Protein content of human U87 glioblastoma cells grown as 2D monolayers (DMSO vehicle) [1-247 of 2479]

U87 MG is a widely used human glioblastoma cell line. Here the cells were grown as flat monolayers in flasks, then switched to serum-free medium containing only DMSO, the solvent used for the alkylating drug temozolomide, for 72 hours before whole-cell lysis. This vehicle-treated condition serves as the untreated reference for drug and culture-format comparisons.

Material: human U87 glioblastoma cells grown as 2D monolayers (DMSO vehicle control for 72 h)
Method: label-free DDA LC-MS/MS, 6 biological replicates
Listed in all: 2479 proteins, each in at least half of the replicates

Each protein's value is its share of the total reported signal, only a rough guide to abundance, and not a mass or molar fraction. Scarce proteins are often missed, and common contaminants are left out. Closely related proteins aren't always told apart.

1. H4C1 (Histone H4) [P62805]  2.4%
2. VIM (Vimentin) [P08670]  2.3%
3. H3-3A (Histone H3.3) [P84243]  2%
4. ACTB (Actin, cytoplasmic 1) [P60709]  1.9%
5. ANXA2 (Annexin A2) [P07355]  1.6%
6. PKM (Pyruvate kinase PKM) [P14618]  1.5%
7. HSP90AB1 (Heat shock protein HSP 90-beta) [P08238]  1.4%
8. RSL1D1 (Ribosomal L1 domain-containing protein 1) [O76021]  1.4%
9. ALDOA (Fructose-bisphosphate aldolase A) [P04075]  0.94%
10. AKR1B1 (Aldo-keto reductase family 1 member B1) [P15121]  0.88%
11. CLINT1 (Clathrin interactor 1) [Q14677]  0.86%
12. ADSS2 (Adenylosuccinate synthetase isozyme 2) [P30520]  0.86%
13. HSPA8 (Heat shock cognate 71 kDa protein) [P11142]  0.84%
14. ACLY (ATP-citrate synthase) [P53396]  0.81%
15. PCMT1 (Protein-L-isoaspartate(D-aspartate) O-methyltransferase) [P22061]  0.79%
16. S100A6 (Protein S100-A6) [P06703]  0.79%
17. CAVIN1 (Caveolae-associated protein 1) [Q6NZI2]  0.77%
18. ATP6V1C1 (V-type proton ATPase subunit C 1) [P21283]  0.76%
19. PPIA (Peptidyl-prolyl cis-trans isomerase A) [P62937]  0.76%
20. PSMD11 (26S proteasome non-ATPase regulatory subunit 11) [O00231]  0.72%
21. HSPA5 (Endoplasmic reticulum chaperone BiP) [P11021]  0.7%
22. EEF1G (Elongation factor 1-gamma) [P26641]  0.66%
23. MAPK3 (Mitogen-activated protein kinase 3) [P27361]  0.65%
24. LDHA (L-lactate dehydrogenase A chain) [P00338]  0.63%
25. PSMD12 (26S proteasome non-ATPase regulatory subunit 12) [O00232]  0.61%
26. ENO1 (Alpha-enolase) [P06733]  0.6%
27. EEF1A1 (Elongation factor 1-alpha 1) [P68104]  0.57%
28. DYNC1H1 (Cytoplasmic dynein 1 heavy chain 1) [Q14204]  0.56%
29. BZW1 (eIF5-mimic protein 2) [Q7L1Q6]  0.56%
30. MYH9 (Myosin-9) [P35579]  0.55%
31. TM9SF4 (Transmembrane 9 superfamily member 4) [Q92544]  0.54%
32. FKBP11 (Peptidyl-prolyl cis-trans isomerase FKBP11) [Q9NYL4]  0.52%
33. FARSB (Phenylalanine--tRNA ligase beta subunit) [Q9NSD9]  0.52%
34. TUBA1B (Tubulin alpha-1B chain) [P68363]  0.49%
35. PLEC (Plectin) [Q15149]  0.49%
36. CLTC (Clathrin heavy chain 1) [Q00610]  0.48%
37. PRKDC (DNA-dependent protein kinase catalytic subunit) [P78527]  0.44%
38. RPL7 (Large ribosomal subunit protein uL30) [P18124]  0.42%
39. RPL15 (Large ribosomal subunit protein eL15) [P61313]  0.4%
40. MSN (Moesin) [P26038]  0.39%
41. LMNA (Prelamin-A/C) [P02545]  0.38%
42. ANXA5 (Annexin A5) [P08758]  0.37%
43. EEF2 (Elongation factor 2) [P13639]  0.37%
44. RPL35A (Large ribosomal subunit protein eL33) [P18077]  0.37%
45. ESYT1 (Extended synaptotagmin-1) [Q9BSJ8]  0.37%
46. SLC25A5 (ADP/ATP translocase 2) [P05141]  0.36%
47. AHCY (Adenosylhomocysteinase) [P23526]  0.35%
48. RPL19 (Large ribosomal subunit protein eL19) [P84098]  0.34%
49. FASN (Fatty acid synthase) [P49327]  0.34%
50. RPL4 (Large ribosomal subunit protein uL4) [P36578]  0.34%
51. RAB7A (Ras-related protein Rab-7a) [P51149]  0.33%
52. H2BC18 (Histone H2B type 2-F) [Q5QNW6]  0.33%
53. RPS13 (Small ribosomal subunit protein uS15) [P62277]  0.33%
54. RPL7A (Large ribosomal subunit protein eL8) [P62424]  0.33%
55. TUBB4B (Tubulin beta-4B chain) [P68371]  0.31%
56. RPS9 (Small ribosomal subunit protein uS4) [P46781]  0.31%
57. KPNA1 (Importin subunit alpha-5) [P52294]  0.3%
58. GDI2 (Rab GDP dissociation inhibitor beta) [P50395]  0.3%
59. LDHB (L-lactate dehydrogenase B chain) [P07195]  0.3%
60. WDR12 (Ribosome biogenesis protein WDR12) [Q9GZL7]  0.29%
61. NANS (N-acetylneuraminate-9-phosphate synthase) [Q9NR45]  0.28%
62. NCEH1 (Neutral cholesterol ester hydrolase 1) [Q6PIU2]  0.28%
63. CS (Citrate synthase, mitochondrial) [O75390]  0.28%
64. HSP90AA1 (Heat shock protein HSP 90-alpha) [P07900]  0.28%
65. TKT (Transketolase) [P29401]  0.28%
66. IQGAP1 (Ras GTPase-activating-like protein IQGAP1) [P46940]  0.27%
67. RAB11A (Ras-related protein Rab-11A) [P62491]  0.27%
68. L3HYPDH (Trans-3-hydroxy-L-proline dehydratase) [Q96EM0]  0.27%
69. SPTBN1 (Spectrin beta chain, non-erythrocytic 1) [Q01082]  0.27%
70. PSMD3 (26S proteasome non-ATPase regulatory subunit 3) [O43242]  0.26%
71. HK1 (Hexokinase-1) [P19367]  0.26%
72. PFKL (ATP-dependent 6-phosphofructokinase, liver type) [P17858]  0.26%
73. ARHGEF1 (Rho guanine nucleotide exchange factor 1) [Q92888]  0.26%
74. UTRN (Utrophin) [P46939]  0.25%
75. KPNB1 (Importin subunit beta-1) [Q14974]  0.25%
76. RAB1A (Ras-related protein Rab-1A) [P62820]  0.25%
77. H2BC21 (Histone H2B type 2-E) [Q16778]  0.24%
78. UBA7 (Ubiquitin-like modifier-activating enzyme 7) [P41226]  0.24%
79. ANXA1 (Annexin A1) [P04083]  0.24%
80. MGST1 (Microsomal glutathione S-transferase 1) [P10620]  0.24%
81. CSE1L (Exportin-2) [P55060]  0.23%
82. PGK1 (Phosphoglycerate kinase 1) [P00558]  0.23%
83. IDH2 (Isocitrate dehydrogenase [NADP], mitochondrial) [P48735]  0.23%
84. RPS4X (Small ribosomal subunit protein eS4, X isoform) [P62701]  0.22%
85. YWHAZ (14-3-3 protein zeta/delta) [P63104]  0.22%
86. YWHAQ (14-3-3 protein theta) [P27348]  0.22%
87. HADHA (Trifunctional enzyme subunit alpha, mitochondrial) [P40939]  0.22%
88. HSP90B1 (Endoplasmin) [P14625]  0.22%
89. PRKACB (cAMP-dependent protein kinase catalytic subunit beta) [P22694]  0.22%
90. H2AC18 (Histone H2A type 2-A) [Q6FI13]  0.22%
91. SLC25A3 (Solute carrier family 25 member 3) [Q00325]  0.21%
92. NME2 (Nucleoside diphosphate kinase B) [P22392]  0.21%
93. UBE3C (Ubiquitin-protein ligase E3C) [Q15386]  0.21%
94. MRPS27 (Small ribosomal subunit protein mS27) [Q92552]  0.2%
95. TPM4 (Tropomyosin alpha-4 chain) [P67936]  0.2%
96. ERLIN2 (Erlin-2) [O94905]  0.2%
97. RPL28 (Large ribosomal subunit protein eL28) [P46779]  0.2%
98. TLN1 (Talin-1) [Q9Y490]  0.2%
99. RPL8 (Large ribosomal subunit protein uL2) [P62917]  0.19%
100. MYOF (Myoferlin) [Q9NZM1]  0.19%
101. FLNA (Filamin-A) [P21333]  0.19%
102. DDB1 (DNA damage-binding protein 1) [Q16531]  0.19%
103. CHI3L1 (Chitinase-3-like protein 1) [P36222]  0.18%
104. PSMA7 (Proteasome subunit alpha type-7) [O14818]  0.18%
105. EIF4A1 (Eukaryotic initiation factor 4A-I) [P60842]  0.18%
106. AMPD2 (AMP deaminase 2) [Q01433]  0.18%
107. GPI (Glucose-6-phosphate isomerase) [P06744]  0.18%
108. ANXA4 (Annexin A4) [P09525]  0.18%
109. RPS5 (Small ribosomal subunit protein uS7) [P46782]  0.18%
110. P4HB (Protein disulfide-isomerase) [P07237]  0.18%
111. PFKP (ATP-dependent 6-phosphofructokinase, platelet type) [Q01813]  0.17%
112. RPS7 (Small ribosomal subunit protein eS7) [P62081]  0.17%
113. MOGS (Mannosyl-oligosaccharide glucosidase) [Q13724]  0.17%
114. SNRPG (Small nuclear ribonucleoprotein G) [P62308]  0.17%
115. RPS27A (Ubiquitin-ribosomal protein eS31 fusion protein) [P62979]  0.17%
116. RPL23A (Large ribosomal subunit protein uL23) [P62750]  0.17%
117. TMEM126A (Transmembrane protein 126A) [Q9H061]  0.17%
118. RPS26 (Small ribosomal subunit protein eS26) [P62854]  0.17%
119. ESYT2 (Extended synaptotagmin-2) [A0FGR8]  0.17%
120. GBE1 (1,4-alpha-glucan-branching enzyme) [Q04446]  0.16%
121. SOD2 (Superoxide dismutase [Mn], mitochondrial) [P04179]  0.16%
122. SLC25A1 (Tricarboxylate transport protein, mitochondrial) [P53007]  0.16%
123. GAPDH (Glyceraldehyde-3-phosphate dehydrogenase) [P04406]  0.16%
124. NDUFB11 (NADH dehydrogenase [ubiquinone] 1 beta subcomplex subunit 11, mitochondrial) [Q9NX14]  0.16%
125. NAMPT (Nicotinamide phosphoribosyltransferase) [P43490]  0.16%
126. UQCRQ (Cytochrome b-c1 complex subunit 8) [O14949]  0.16%
127. RPL21 (Large ribosomal subunit protein eL21) [P46778]  0.16%
128. XRCC6 (X-ray repair cross-complementing protein 6) [P12956]  0.16%
129. YWHAG (14-3-3 protein gamma) [P61981]  0.16%
130. IARS1 (Isoleucine--tRNA ligase, cytoplasmic) [P41252]  0.16%
131. RPL18A (Large ribosomal subunit protein eL20) [Q02543]  0.16%
132. AP2M1 (AP-2 complex subunit mu) [Q96CW1]  0.16%
133. CCT6A (T-complex protein 1 subunit zeta) [P40227]  0.16%
134. COL6A3 (Collagen alpha-3(VI) chain) [P12111]  0.16%
135. ACTN4 (Alpha-actinin-4) [O43707]  0.15%
136. PRPF8 (Pre-mRNA-processing-splicing factor 8) [Q6P2Q9]  0.15%
137. RAN (GTP-binding nuclear protein Ran) [P62826]  0.15%
138. RER1 (Protein RER1) [O15258]  0.15%
139. PSMB3 (Proteasome subunit beta type-3) [P49720]  0.15%
140. TNC (Tenascin) [P24821]  0.15%
141. RAB10 (Ras-related protein Rab-10) [P61026]  0.15%
142. PGD (6-phosphogluconate dehydrogenase, decarboxylating) [P52209]  0.15%
143. RPL5 (Large ribosomal subunit protein uL18) [P46777]  0.15%
144. ATP1A1 (Sodium/potassium-transporting ATPase subunit alpha-1) [P05023]  0.15%
145. COL6A1 (Collagen alpha-1(VI) chain) [P12109]  0.14%
146. SRRM2 (Serine/arginine repetitive matrix protein 2) [Q9UQ35]  0.14%
147. RPS18 (Small ribosomal subunit protein uS13) [P62269]  0.14%
148. FIS1 (Mitochondrial fission 1 protein) [Q9Y3D6]  0.14%
149. TIMM44 (Mitochondrial import inner membrane translocase subunit TIM44) [O43615]  0.14%
150. PDIA4 (Protein disulfide-isomerase A4) [P13667]  0.14%
151. SF3B1 (Splicing factor 3B subunit 1) [O75533]  0.14%
152. RPL6 (Large ribosomal subunit protein eL6) [Q02878]  0.14%
153. RPL31 (Large ribosomal subunit protein eL31) [P62899]  0.14%
154. CAPN2 (Calpain-2 catalytic subunit) [P17655]  0.14%
155. PSMD5 (26S proteasome non-ATPase regulatory subunit 5) [Q16401]  0.14%
156. RPL26 (Large ribosomal subunit protein uL24) [P61254]  0.14%
157. GSTO1 (Glutathione S-transferase omega-1) [P78417]  0.14%
158. CANX (Calnexin) [P27824]  0.14%
159. GANAB (Neutral alpha-glucosidase AB) [Q14697]  0.14%
160. SCAMP1 (Secretory carrier-associated membrane protein 1) [O15126]  0.13%
161. PSMD2 (26S proteasome non-ATPase regulatory subunit 2) [Q13200]  0.13%
162. BLVRA (Biliverdin reductase A) [P53004]  0.13%
163. P4HA1 (Prolyl 4-hydroxylase subunit alpha-1) [P13674]  0.13%
164. ATP5F1A (ATP synthase F(1) complex subunit alpha, mitochondrial) [P25705]  0.13%
165. ATP2B4 (Plasma membrane calcium-transporting ATPase 4) [P23634]  0.13%
166. WIPI1 (WD repeat domain phosphoinositide-interacting protein 1) [Q5MNZ9]  0.13%
167. RPL3 (Large ribosomal subunit protein uL3) [P39023]  0.13%
168. SND1 (Staphylococcal nuclease domain-containing protein 1) [Q7KZF4]  0.13%
169. UBR4 (E3 ubiquitin-protein ligase UBR4) [Q5T4S7]  0.13%
170. RPL32 (Large ribosomal subunit protein eL32) [P62910]  0.13%
171. ARHGDIA (Rho GDP-dissociation inhibitor 1) [P52565]  0.13%
172. TPT1 (Translationally-controlled tumor protein) [P13693]  0.13%
173. VDAC1 (Non-selective voltage-gated ion channel VDAC1) [P21796]  0.13%
174. AGL (Glycogen debranching enzyme) [P35573]  0.12%
175. TRA2B (Transformer-2 protein homolog beta) [P62995]  0.12%
176. RPL14 (Large ribosomal subunit protein eL14) [P50914]  0.12%
177. PGAM1 (Phosphoglycerate mutase 1) [P18669]  0.12%
178. LRP1 (Prolow-density lipoprotein receptor-related protein 1) [Q07954]  0.12%
179. FXR1 (RNA-binding protein FXR1) [P51114]  0.12%
180. NIBAN2 (Protein Niban 2) [Q96TA1]  0.12%
181. RPN1 (Dolichyl-diphosphooligosaccharide--protein glycosyltransferase subunit 1) [P04843]  0.12%
182. FADS2 (Acyl-CoA 6-desaturase) [O95864]  0.12%
183. ATP13A1 (Endoplasmic reticulum transmembrane helix translocase) [Q9HD20]  0.12%
184. ITGB1 (Integrin beta-1) [P05556]  0.12%
185. MAP1B (Microtubule-associated protein 1B) [P46821]  0.11%
186. SIN3A (Paired amphipathic helix protein Sin3a) [Q96ST3]  0.11%
187. RPL18 (Large ribosomal subunit protein eL18) [Q07020]  0.11%
188. EIF3E (Eukaryotic translation initiation factor 3 subunit E) [P60228]  0.11%
189. RRAGC (Ras-related GTP-binding protein C) [Q9HB90]  0.11%
190. ASPH (Aspartyl/asparaginyl beta-hydroxylase) [Q12797]  0.11%
191. TCP1 (T-complex protein 1 subunit alpha) [P17987]  0.11%
192. BCAP31 (B-cell receptor-associated protein 31) [P51572]  0.11%
193. TALDO1 (Transaldolase) [P37837]  0.11%
194. QNG1 (Queuosine 5'-phosphate N-glycosylase/hydrolase) [Q5T6V5]  0.11%
195. RPL13A (Large ribosomal subunit protein uL13) [P40429]  0.11%
196. TECR (Very-long-chain enoyl-CoA reductase) [Q9NZ01]  0.11%
197. NCKAP1 (Nck-associated protein 1) [Q9Y2A7]  0.11%
198. GARS1 (Glycine--tRNA ligase) [P41250]  0.1%
199. RPL29 (Large ribosomal subunit protein eL29) [P47914]  0.1%
200. STT3A (Dolichyl-diphosphooligosaccharide--protein glycosyltransferase subunit STT3A) [P46977]  0.1%
201. RPL10 (Large ribosomal subunit protein uL16) [P27635]  0.1%
202. MVP (Major vault protein) [Q14764]  0.1%
203. SCD (Stearoyl-CoA desaturase) [O00767]  0.1%
204. COX5B (Cytochrome c oxidase subunit 5B, mitochondrial) [P10606]  0.1%
205. PAICS (Bifunctional phosphoribosylaminoimidazole carboxylase/phosphoribosylaminoimidazole succinocarboxamide synthetase) [P22234]  0.1%
206. SLC16A1 (Monocarboxylate transporter 1) [P53985]  0.1%
207. ARPC1B (Actin-related protein 2/3 complex subunit 1B) [O15143]  0.099%
208. RPS8 (Small ribosomal subunit protein eS8) [P62241]  0.099%
209. RPL30 (Large ribosomal subunit protein eL30) [P62888]  0.098%, detected in 5 of 6
210. CUL1 (Cullin-1) [Q13616]  0.098%
211. OCRL (Inositol polyphosphate 5-phosphatase OCRL) [Q01968]  0.097%
212. SMARCA5 (SWI/SNF-related matrix-associated actin-dependent regulator of chromatin subfamily A member 5) [O60264]  0.097%
213. APEX1 (DNA repair nuclease/redox regulator APEX1) [P27695]  0.096%
214. HSPA1B (Heat shock 70 kDa protein 1B) [P0DMV9]  0.096%
215. LRPPRC (Leucine-rich PPR motif-containing protein, mitochondrial) [P42704]  0.096%
216. SF3A3 (Splicing factor 3A subunit 3) [Q12874]  0.095%
217. INTS1 (Integrator complex subunit 1) [Q8N201]  0.095%
218. RPS2 (Small ribosomal subunit protein uS5) [P15880]  0.095%
219. COPB2 (Coatomer subunit beta') [P35606]  0.094%
220. CRAT (Carnitine O-acetyltransferase) [P43155]  0.094%
221. HK2 (Hexokinase-2) [P52789]  0.093%
222. YWHAE (14-3-3 protein epsilon) [P62258]  0.093%
223. PDCD6IP (Programmed cell death 6-interacting protein) [Q8WUM4]  0.093%
224. SEC61A1 (Protein transport protein Sec61 subunit alpha isoform 1) [P61619]  0.092%
225. TMED10 (Transmembrane emp24 domain-containing protein 10) [P49755]  0.092%
226. MDH1 (Malate dehydrogenase, cytoplasmic) [P40925]  0.091%
227. PGRMC1 (Membrane-associated progesterone receptor component 1) [O00264]  0.091%
228. EIF3C (Eukaryotic translation initiation factor 3 subunit C) [Q99613]  0.091%
229. SPTLC1 (Serine palmitoyltransferase 1) [O15269]  0.091%
230. ACO1 (Cytoplasmic aconitate hydratase) [P21399]  0.089%
231. RNF213 (E3 ubiquitin-protein ligase RNF213) [Q63HN8]  0.089%
232. TGFBI (Transforming growth factor-beta-induced protein ig-h3) [Q15582]  0.089%
233. RPS3A (Small ribosomal subunit protein eS1) [P61247]  0.089%
234. USP9X (Ubiquitin carboxyl-terminal hydrolase 9X) [Q93008]  0.089%
235. SRSF2 (Serine/arginine-rich splicing factor 2) [Q01130]  0.089%
236. TMCO1 (Calcium load-activated calcium channel) [Q9UM00]  0.089%
237. TSN (Translin) [Q15631]  0.089%
238. ARG1 (Arginase-1) [P05089]  0.088%
239. ACSL4 (Long-chain-fatty-acid--CoA ligase 4) [O60488]  0.088%
240. HNRNPUL2 (Heterogeneous nuclear ribonucleoprotein U-like protein 2) [Q1KMD3]  0.088%
241. COL6A2 (Collagen alpha-2(VI) chain) [P12110]  0.087%
242. LEMD2 (LEM domain-containing protein 2) [Q8NC56]  0.087%
243. ACTN1 (Alpha-actinin-1) [P12814]  0.086%
244. ROCK1 (Rho-associated protein kinase 1) [Q13464]  0.085%
245. NPM1 (Nucleophosmin) [P06748]  0.085%
246. UTP20 (Small subunit processome component 20 homolog) [O75691]  0.084%
247. ARPC3 (Actin-related protein 2/3 complex subunit 3) [O15145]  0.084%

Core histones, vimentin and actin lead the list, and vimentin is a mesenchymal intermediate filament typical of glioma cells. Glycolytic enzymes such as pyruvate kinase, aldolase A, lactate dehydrogenase A and alpha-enolase rank high, alongside chaperones HSP90-beta, HSC70 and BiP.